**Homo sapiens NOL3 – Nucleolar protein 3 (entries 1 to 181 of 362)**

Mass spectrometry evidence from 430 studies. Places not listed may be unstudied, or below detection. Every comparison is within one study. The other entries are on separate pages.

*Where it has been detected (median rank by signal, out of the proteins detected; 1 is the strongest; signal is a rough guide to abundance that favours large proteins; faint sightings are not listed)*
  type 2 skeletal muscle fibers [rank 270 of 1900 (1 study)]
  type 1 skeletal muscle fibers [rank 300 of 1900 (1 study)]
  left ventricle myocardium [rank 460 of 2700 (3 studies, 250 to 700)]
  right ventricle myocardium [rank 570 of 2600 (1 study)]
  retina [rank 550 of 2100 (1 study)]
  interventricular septum [rank 900 of 5400 (1 study)]
  jejunal enteroids [rank 1100 of 6700 (1 study)]
  subcutaneous adipose tissue [rank 900 of 3900 (3 studies, 900 to 1700)]
  soleus muscle [rank 1000 of 4700 (2 studies, 740 to 1300)]
  right atrial appendage [rank 950 of 3900 (1 study)]
  skin organoid epidermis [rank 1300 of 7100 (1 study)]
  MDA-MB-415 cells [rank 980 of 4000 (1 study)]
  H441 cells [rank 1400 of 7600 (3 studies, 1200 to 4400)]
  carotid artery [rank 740 of 2200 (1 study)]
  epithelial cells [rank 860 of 2900 (1 study)]
  skeletal muscle fibers [rank 740 of 2000 (6 studies, 390 to 940)]
  BT-474 cells [rank 1300 of 6100 (3 studies, 870 to 2200)]
  SK-BR-3 cells [rank 1200 of 4500 (2 studies, 990 to 1300)]
  skeletal muscle [rank 800 of 2100 (11 studies, middle half 680 to 880)]
  left ventricle [rank 1300 of 5000 (5 studies, 610 to 1600)]
  paraganglioma [rank 1100 of 3500 (1 study)]
  MCF7-TR cells [rank 670 of 1300 (1 study)]
  LP-1 cells [rank 1700 of 8100 (1 study)]
  EBC-1 cells [rank 1400 of 5000 (2 studies, 740 to 2000)]
  left atrial appendage [rank 910 of 2200 (1 study)]
  CaOV3 cells [rank 1400 of 5000 (1 study)]
  RCC4 cells [rank 1600 of 6300 (1 study)]
  pancreatic islets [rank 1500 of 5200 (2 studies, 1200 to 1800)]
  MD55A3 cells [rank 1800 of 7700 (1 study)]
  right atrium [rank 1500 of 5200 (2 studies, 1400 to 1600)]
  KURAMOCHI cells [rank 1500 of 5100 (1 study)]
  NCI-H2030 cells [rank 1600 of 5600 (2 studies, 1100 to 2100)]
  left atrium [rank 1600 of 5300 (1 study)]
  cartilage chondrocytes [rank 1200 of 3100 (1 study)]
  femoral artery [rank 1400 of 3600 (1 study)]
  H460 cells [rank 1300 of 3000 (1 study)]
  U-87 MG cells [rank 2000 of 7400 (3 studies, 1300 to 4000)]
  prostate tumor orthograft (Homo sapiens with Mus musculus) [rank 1300 of 3000 (1 study)]
  melanoma cells [rank 2100 of 7400 (1 study)]
  amnion [rank 1100 of 2100 (1 study)]
  substantia nigra [rank 1700 of 5000 (2 studies, 1200 to 2200)]
  PC-3 cells [rank 1900 of 6300 (6 studies, 1600 to 4100)]
  synovial fibroblasts [rank 1600 of 4100 (2 studies, 840 to 2300)]
  MFM223 and MDA-MB-231 cells [rank 2100 of 6900 (1 study)]
  heart [rank 1700 of 4200 (3 studies, 530 to 2700)]
  T47D cells [rank 1500 of 3600 (7 studies, 760 to 4500)]
  cerebral organoids [rank 2100 of 6900 (2 studies, 1100 to 3200)]
  medulla oblongata [rank 1400 of 2900 (1 study)]
  pancreatic cancer cell lines [rank 1600 of 3500 (1 study)]
  muscle-tendon tissue [rank 1400 of 3000 (1 study)]
  OPM-2 cells [rank 2400 of 8100 (1 study)]
  heart left ventricle [rank 1500 of 3100 (5 studies, 720 to 1800)]
  aortic valve [rank 1600 of 3800 (1 study)]
  visceral adipose tissue [rank 1200 of 1900 (2 studies, 890 to 1400)]
  LM3 cells [rank 1900 of 5300 (1 study)]
  SK-OV-3 cells [rank 1700 of 3900 (3 studies, 980 to 2300)]
  thyroid [rank 1200 of 1900 (1 study)]
  MCF10A cells [rank 2200 of 6300 (5 studies, 1300 to 4200)]
  RPE-1 cells [rank 1900 of 4600 (1 study)]
  prostate cancer cells [rank 2700 of 9600 (1 study)]
  OE33 cells [rank 2000 of 5500 (1 study)]
  MCF-7 cells [rank 1900 of 4700 (23 studies, middle half 1300 to 2500)]
  NIH:OVCAR-3 cells [rank 2000 of 4900 (1 study)]
  intestinal epithelial cell monolayers [rank 2100 of 5500 (1 study)]
  myocardium [rank 1500 of 2800 (1 study)]
  organotypic epidermis [rank 2400 of 6700 (1 study)]
  adrenal gland [rank 2300 of 6300 (3 studies, 2100 to 3700)]
  Ewing sarcoma cells [rank 2500 of 7300 (1 study)]
  bone marrow mesenchymal stromal cells [rank 2200 of 5800 (1 study)]
  IGROV1 cells [rank 2100 of 5200 (1 study)]
  HGEK-16 gingival keratinocytes [rank 1600 of 3100 (1 study)]
  HepaRG cells [rank 1400 of 2200 (2 studies, 1300 to 1500)]
  H1975 cells [rank 1600 of 3000 (1 study)]
  granulosa cells [rank 2300 of 5700 (1 study)]
  skin [rank 2000 of 4600 (2 studies, 1900 to 2200)]
  pancreas [rank 2400 of 6200 (1 study)]
  MCF7 and T47D cells [rank 2600 of 7400 (1 study)]
  mammary xenograft tumor (Homo sapiens with Mus musculus) [rank 2800 of 8100 (1 study)]
  low-grade serous ovarian carcinoma cell lines [rank 2300 of 5500 (1 study)]
  medulloblastoma tumor [rank 2800 of 8300 (1 study)]
  breast [rank 2600 of 7300 (1 study)]
  Hs 766T cells [rank 1600 of 2700 (1 study)]
  tumor interstitial fluid [rank 1500 of 2200 (1 study)]
  HGEK-16 gingival keratinocytes (Homo sapiens with Aggregatibacter aphrophilus) [rank 1800 of 3300 (1 study)]
  CFPAC-1 cells [rank 1400 of 2100 (1 study)]
  SK-N-SH cells (Homo sapiens with Severe acute respiratory syndrome coronavirus 2) [rank 2100 of 4600 (1 study)]
  white matter [rank 2200 of 5200 (2 studies, 1500 to 3000)]
  U251 cells [rank 2300 of 5400 (3 studies, 2100 to 4900)]
  epidermis of skin equivalent [rank 1900 of 3700 (1 study)]
  anus [rank 1600 of 2600 (1 study)]
  NB1 cells [rank 2900 of 8300 (2 studies, 1900 to 3800)]
  A549-ACE2 cells (Homo sapiens with Severe acute respiratory syndrome-related coronavirus) [rank 2400 of 5700 (1 study)]
  PL45 cells [rank 1600 of 2500 (1 study)]
  A549-ACE2 cells (Homo sapiens with Severe acute respiratory syndrome coronavirus 2) [rank 2400 of 5700 (1 study)]
  neuroblastoma cells [rank 2000 of 3800 (1 study)]
  cultured adipocytes [rank 2500 of 6000 (1 study)]
  parietal cortex [rank 2000 of 3700 (1 study)]
  occipital artery [rank 2100 of 4200 (1 study)]
  tear fluid [rank 1700 of 2700 (2 studies, 1700 to 1800)]
  AMO-1 cells [rank 2400 of 5300 (1 study)]
  hepatocytes [rank 2200 of 4500 (3 studies, 2000 to 3600)]
  ES-2 cells [rank 2300 of 4800 (1 study)]
  melanoma tumor [rank 1800 of 2700 (1 study)]
  A549 cells (Homo sapiens with Influenza B virus) [rank 2500 of 5300 (1 study)]
  HCT116 cells [rank 2500 of 5500 (24 studies, middle half 2000 to 3100)]
  A549-ACE2 cells [rank 2600 of 5700 (1 study)]
  prostate [rank 1700 of 2500 (3 studies, 710 to 2500)]
  umbilical vein endothelial cells [rank 1800 of 2900 (1 study)]
  pheochromocytoma cells [rank 2100 of 3600 (1 study)]
  DLD-1 cells [rank 2200 of 4200 (6 studies, 1900 to 2800)]
  HBEC3-KT cells [rank 2400 of 4600 (1 study)]
  colon submucosa/wall [rank 1900 of 3000 (1 study)]
  AC16 cells (Homo sapiens with Severe acute respiratory syndrome coronavirus 2) [rank 2300 of 4400 (1 study)]
  jejunal mucosa [rank 2800 of 6400 (1 study)]
  carotid atherosclerotic plaque [rank 2300 of 4400 (1 study)]
  patient-derived glioblastoma cells [rank 2300 of 4100 (1 study)]
  dental pulp stem cells [rank 2300 of 4400 (1 study)]
  SU-DIPGXIII cells [rank 1800 of 2600 (1 study)]
  frontal cortex [rank 2200 of 3900 (4 studies, 1600 to 3600)]
  A549 cells [rank 3000 of 7100 (14 studies, middle half 2500 to 4000)]
  HT-29 cells [rank 3300 of 8300 (4 studies, 2400 to 4400)]
  HPAF-II cells [rank 1900 of 2700 (3 studies, 1200 to 3000)]
  cortical organoids [rank 2500 of 4900 (1 study)]
  HCC1937 cells [rank 2300 of 4100 (1 study)]
  RPMI-8226 cells [rank 2800 of 6200 (2 studies, 2500 to 3100)]
  MDA-MB-231 cells [rank 2700 of 5500 (14 studies, middle half 2400 to 3200)]
  HGEK-16 gingival keratinocytes (Homo sapiens with Aggregatibacter aphrophilus with Aggregatibacter actinomycetemcomitans) [rank 2100 of 3300 (1 study)]
  cerebellum [rank 2100 of 3300 (3 studies, 1100 to 2100)]
  temporal lobe [rank 2200 of 3800 (1 study)]
  H4 cells [rank 2600 of 5100 (1 study)]
  EGI-1 cells [rank 2800 of 5800 (1 study)]
  iris [rank 1900 of 2800 (1 study)]
  brown adipocytes [rank 2000 of 3100 (1 study)]
  bronchial epithelial cells [rank 2700 of 5500 (1 study)]
  22Rv1 cells [rank 2700 of 5100 (4 studies, 2100 to 4100)]
  HaCaT cells [rank 3400 of 8400 (3 studies, 2700 to 4500)]
  SNU-C5 cells (Homo sapiens with Escherichia coli) [rank 3600 of 9100 (1 study)]
  urinary bladder [rank 2500 of 4600 (1 study)]
  HFFF-TERT fibroblasts (Homo sapiens with human cytomegalovirus) [rank 2800 of 5800 (1 study)]
  ABC-1 cells [rank 2200 of 3300 (1 study)]
  SUM159PT cells [rank 2800 of 5600 (4 studies, 2200 to 3900)]
  medulloblastoma [rank 3300 of 7700 (2 studies, 2700 to 3900)]
  lentoid bodies [rank 3600 of 8700 (1 study)]
  SK-N-BE(2) cells [rank 3100 of 6600 (2 studies, 3000 to 3200)]
  diffuse intrinsic pontine glioma cells [rank 2200 of 3300 (1 study)]
  SNU-C5 cells [rank 3400 of 8000 (1 study)]
  A1847 cells [rank 2500 of 4400 (1 study)]
  Panc-1 cells [rank 3300 of 7200 (4 studies, 1900 to 4600)]
  SK-N-BE(2)-C cells [rank 2600 of 4700 (1 study)]
  SW480 cells [rank 3500 of 8200 (4 studies, 2900 to 5300)]
  cerebral cortex [rank 2600 of 4600 (2 studies)]
  SW480 and SW620 cells [rank 2300 of 3700 (1 study)]
  A-498 cells [rank 2800 of 5300 (2 studies, 2100 to 3500)]
  articular chondrocytes [rank 3300 of 7200 (1 study)]
  AsPC-1 cells [rank 2800 of 5300 (2 studies, 2000 to 3700)]
  bronchial epithelial cells (Homo sapiens with Severe acute respiratory syndrome-related coronavirus) [rank 2900 of 5400 (1 study)]
  entorhinal cortex [rank 2700 of 4800 (1 study)]
  Capan-2 cells [rank 2700 of 4900 (1 study)]
  sperm [rank 2800 of 5000 (3 studies, 1700 to 3700)]
  U2OS cells [rank 3400 of 7600 (5 studies, 2800 to 5500)]
  premotor cortex [rank 2400 of 3700 (1 study)]
  Panc 10.05 cells [rank 2900 of 5500 (1 study)]
  MM.1S cells [rank 2900 of 5400 (3 studies)]
  skull bone marrow [rank 2600 of 4300 (1 study)]
  hepatocyte spheroids [rank 2400 of 3700 (1 study)]
  LS1034 cells [rank 3600 of 7900 (1 study)]
  SK-HEP-1 cells [rank 2400 of 3600 (1 study)]
  SK-MEL-28 cells [rank 4200 of 11000 (1 study)]
  RKO cells [rank 3300 of 6700 (2 studies, 2400 to 4300)]
  occipital cortex [rank 2500 of 3800 (1 study)]
  bronchial epithelial cells (Homo sapiens with Severe acute respiratory syndrome coronavirus 2) [rank 3000 of 5400 (1 study)]
  LS180 cells [rank 4300 of 11000 (1 study)]
  keratinocytes [rank 2600 of 4200 (1 study)]
  hippocampus [rank 3000 of 5000 (2 studies, 2600 to 3300)]
  MIA PaCa-2 cells [rank 3000 of 5200 (4 studies, 2700 to 3900)]
  colon cancer cells [rank 3300 of 6100 (1 study)]
  KMS-34 cells [rank 2900 of 4700 (1 study)]
  thyroid gland [rank 2600 of 4000 (1 study)]
  SK-N-BE(2) cells (Homo sapiens with Human alphaherpesvirus 3) [rank 3200 of 5600 (1 study)]
  OV81.2 cells [rank 3600 of 7200 (1 study)]
  BJ-5ta cells [rank 3400 of 6400 (1 study)]